Fe2OG dioxygenase domain-containing protein (VIT_11s0118g00370) in Vitis vinifera

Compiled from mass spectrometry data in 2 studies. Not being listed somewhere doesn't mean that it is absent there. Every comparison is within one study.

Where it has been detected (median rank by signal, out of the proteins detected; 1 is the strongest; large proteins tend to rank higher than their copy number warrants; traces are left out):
• berry skin (Vitis vinifera with Vitis labrusca) | rank 120 of 820 (1 study)

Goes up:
• berry mesocarp of Niagara Rosada grapevine; veraison vs pre-veraison: quantified only in Veraison (n=3)
• berry mesocarp of Niagara Rosada grapevine; post-veraison vs pre-veraison: quantified only in Post-veraison (n=3)
• berry mesocarp of Niagara Rosada grapevine; post-veraison vs veraison: 2.9× (n=3)